Arabidopsis thaliana TON2 Probable serine/threonine-protein phosphatase 2A regulatory subunit B'' subunit TON2 [Q9FEE2]

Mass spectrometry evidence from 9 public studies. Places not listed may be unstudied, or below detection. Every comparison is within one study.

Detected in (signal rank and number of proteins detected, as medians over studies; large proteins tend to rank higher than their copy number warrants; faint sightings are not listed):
- seedling: rank 2900 of 4900 (3 studies, 2900 to 3600)
- root: rank 3900 of 7600 (3 studies, 2800 to 4200)
- whole plant: rank 5300 of 8500 (2 studies, 4100 to 6400)

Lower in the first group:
- seeds of Arabidopsis thaliana accession Cvi-0 vs seeds of Arabidopsis thaliana accession Col-0 | Cvi-0 vs Col-0, imbibed seeds, polysomal fraction | 2.3x (n=3)
- Arabidopsis thaliana plants | carbon starvation vs control with carbon, in atg5 knockout | 1.9x (n=4)
- Arabidopsis thaliana plants | carbon starvation vs control with carbon, in atg8 nine-gene mutant | 3.4x (n=4)